Title: Helicobacter pylori Beta sliding clamp (dnaN)

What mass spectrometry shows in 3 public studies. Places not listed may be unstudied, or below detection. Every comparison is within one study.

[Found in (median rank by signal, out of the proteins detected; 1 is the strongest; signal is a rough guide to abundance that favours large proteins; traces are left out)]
cultured cells [rank 140 of 1100 (3 studies, 90 to 300)]

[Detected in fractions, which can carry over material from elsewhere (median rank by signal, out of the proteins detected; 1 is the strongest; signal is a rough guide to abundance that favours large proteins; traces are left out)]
cultured cells, shaving supernatant [rank 41 of 800 (1 study)]

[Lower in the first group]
shaving supernatant of live Helicobacter pylori strain J99 cells; trypsin shaving vs no trypsin, 10 min, unfixed cells: 2.2x (n=4)
shaving supernatant of live Helicobacter pylori strain J99 cells; trypsin shaving vs no trypsin, 20 min, unfixed cells: 2.4x (n=4)
shaving supernatant of live Helicobacter pylori strain J99 cells; trypsin shaving vs no trypsin, 30 min, unfixed cells: 2.2x (n=4)